Title: Mus musculus Actr6 (Actin-related protein 6)

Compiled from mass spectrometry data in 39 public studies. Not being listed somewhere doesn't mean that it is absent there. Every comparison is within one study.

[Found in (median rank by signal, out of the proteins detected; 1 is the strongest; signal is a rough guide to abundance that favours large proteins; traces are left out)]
B cells — no. 3600 of 7500 (1 study)
pluripotent stem cells — no. 3600 of 7000 (1 study)
mammary xenograft tumor (Homo sapiens with Mus musculus) — no. 3900 of 8100 (1 study)
CGR8 cells — no. 3300 of 6000 (1 study)
embryonic stem cells — no. 3500 of 6400 (6 studies, 1900 to 4300)
bone marrow inflammatory monocytes — no. 3500 of 6700 (1 study)
Hepa 1-6 cells — no. 4000 of 7800 (1 study)
hepatoma cells — no. 4400 of 8600 (1 study)
Th2 cells — no. 4000 of 7200 (1 study)
neuroblastoma tumor — no. 4300 of 8200 (2 studies, 3800 to 4800)
neural progenitor cells — no. 3800 of 6300 (1 study)
microglia — no. 4300 of 7000 (1 study)
round spermatids — no. 4400 of 7000 (1 study)
IMG microglial cells — no. 4700 of 7800 (2 studies)
embryonic fibroblasts — no. 5000 of 8500 (4 studies, 1800 to 5900)
astrocytes — no. 4300 of 6100 (1 study)
testis — no. 5200 of 8600 (3 studies, 1600 to 5800)
blood progenitor cells — no. 5200 of 8300 (1 study)
brain — no. 5600 of 9400 (1 study)
CD4+ T cells — no. 5200 of 7500 (2 studies, 5000 to 5400)
embryo head — no. 5100 of 7400 (1 study)

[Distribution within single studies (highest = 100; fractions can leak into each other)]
fractions of neural stem cells: nucleus 100, cytosol 10, whole 8

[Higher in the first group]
primary B cells from mouse lymph nodes, activated in culture | LPS + IL-4 stimulation vs naive | 2.4× (n=3)
cytotoxic CD8+ T cells (CTL) generated in culture from P14 TCR-transgenic mouse lymphocytes | TCR restimulation (4 h) vs unstimulated | quantified only in TCR 4 h (n=3)
liver of mice fed a choline-deficient, L-amino acid-defined, high-fat diet | CGI-58 ASO vs control ASO, both on CDAHFD | quantified only in CGI-58 ASO (n=6)
sorted male germ cells from mouse testis | early pachytene vs zygotene spermatocytes | 4.3× (n=3)

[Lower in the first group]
B cells purified from lymph nodes of adult C57BL/6 mice | anti-CD40 (40 h) vs naive | 3.8× (n=3)
B cells purified from lymph nodes of adult C57BL/6 mice | anti-IgM (40 h) vs naive | 2× (n=3)
B cells purified from lymph nodes of adult C57BL/6 mice | anti-IgM + anti-CD40 + IL-4 (40 h) vs naive | 1.6× (n=3)
kidney of C57BL/6J mice | 4 weeks vs 1 week of age | 2.4× (n=10)
sorted male germ cells from mouse testis | round spermatids vs late diplotene spermatocytes | 2.2× (n=3)
sorted male germ cells from mouse testis | zygotene vs leptotene spermatocytes | 2.2× (n=3)

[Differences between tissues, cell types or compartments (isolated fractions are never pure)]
mouse neural stem cells | nucleus vs whole cell input | 12× higher (n=4)
mouse neural stem cells | nucleus vs cytosol | 9.8× higher (n=4)